**SQSTM1 (p62) proximity network in human HEK-293T cells treated with the proteasome inhibitor MG132**

HEK-293T cells expressing the autophagy receptor SQSTM1 (p62) fused to the biotin ligase TurboID were treated with MG132 or vehicle. Biotinylated neighbours were then captured on streptavidin beads and measured by label-free mass spectrometry. MG132 blocks the proteasome, so ubiquitinated proteins build up and more cargo is diverted towards SQSTM1-dependent autophagy.

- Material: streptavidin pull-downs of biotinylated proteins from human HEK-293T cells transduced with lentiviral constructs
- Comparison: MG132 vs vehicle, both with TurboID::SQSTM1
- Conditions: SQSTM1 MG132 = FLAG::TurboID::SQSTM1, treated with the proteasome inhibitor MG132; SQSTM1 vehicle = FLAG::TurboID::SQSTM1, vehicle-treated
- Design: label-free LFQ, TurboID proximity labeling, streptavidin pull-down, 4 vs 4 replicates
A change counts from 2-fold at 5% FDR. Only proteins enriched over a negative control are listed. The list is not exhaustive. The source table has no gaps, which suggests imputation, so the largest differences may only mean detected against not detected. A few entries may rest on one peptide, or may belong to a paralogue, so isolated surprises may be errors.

Of 1544 proteins tested, 3 were higher and 2 lower in “SQSTM1 MG132” than in “SQSTM1 vehicle”.

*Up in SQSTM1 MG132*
symbol,protein_id,fold_change
RPS27A,P62979,2.1×
FUBP3,Q96I24,2.1×
POLR2A,P24928,2.1×

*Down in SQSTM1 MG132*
symbol,protein_id,fold_change
PDAP1,Q13442,3.4×
MAP4,P27816,2.1×

RPS27A, whose precursor carries a ubiquitin moiety, rises in the SQSTM1 neighbourhood under proteasome inhibition, consistent with more ubiquitinated cargo gathering around SQSTM1.